## Stil – SCL-interrupting locus protein homolog in Mus musculus

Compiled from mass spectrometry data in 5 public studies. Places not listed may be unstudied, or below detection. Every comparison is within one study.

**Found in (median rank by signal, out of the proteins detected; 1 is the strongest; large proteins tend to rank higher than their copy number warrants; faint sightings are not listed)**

- lymph node T cells  #4900 of 7000 (1 study)

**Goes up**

- activated OT-1 CD8 T cells expanded in culture from mouse lymph nodes, fixed and sorted by cell cycle phase; G2 and M phase vs late G1 phase: 2.2-fold (n=3)
- CD8+ T cells from wild-type mice; CD3/CD28 stimulation for 48 h vs not stimulated, Foxk1 knockout: quantified only in KO 48 h (n=4)

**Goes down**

- activated OT-1 CD8 T cells expanded in culture from mouse lymph nodes, fixed and sorted by cell cycle phase; late G1 (high phospho-Rb) vs G0/early G1 (low phospho-Rb): 2.5-fold (n=3)
- sorted male germ cells from mouse testis; round spermatids vs late diplotene spermatocytes: 8.1-fold (n=3)

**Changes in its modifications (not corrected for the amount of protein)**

- S960 phosphorylation (Q60988): mouse Ba/F3 pro-B cells expressing JAK2; ruxolitinib and EPO vs EPO alone, wild-type JAK2: 1.7-fold lower (n=4)